Bacillus subtilis Single-stranded-DNA-specific exonuclease RecJ (recJ) [O32044]

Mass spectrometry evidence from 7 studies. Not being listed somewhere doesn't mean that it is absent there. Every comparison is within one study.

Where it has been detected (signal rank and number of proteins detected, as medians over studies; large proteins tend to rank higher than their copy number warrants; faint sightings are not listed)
pellicle biofilm  no. 940 of 2500 (1 study)
cultured cells  no. 940 of 1700 (6 studies, 610 to 1200)

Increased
ymcA deletion vs wild type, late exponential phase — Bacillus subtilis 168 cells grown in LB — 2.7-fold (n=4)

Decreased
32 h vs 8 h of biofilm growth — pellicle biofilm of Bacillus subtilis NCIB 3610 — 1.6-fold (n=3)